**TG 16:1_42:7**

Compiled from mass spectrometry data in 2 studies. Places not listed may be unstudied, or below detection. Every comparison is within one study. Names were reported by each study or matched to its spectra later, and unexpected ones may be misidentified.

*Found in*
* liver (Mus musculus); 1 study
* liver tumor (Mus musculus); 1 study

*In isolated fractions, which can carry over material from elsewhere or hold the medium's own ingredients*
* SH-SY5Y cells, endolysosomes (Homo sapiens); 1 study

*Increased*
* high fat diet vs control diet, both PBS injected [liver of adult male C57BL/6N mice]: 5.5x (n=4)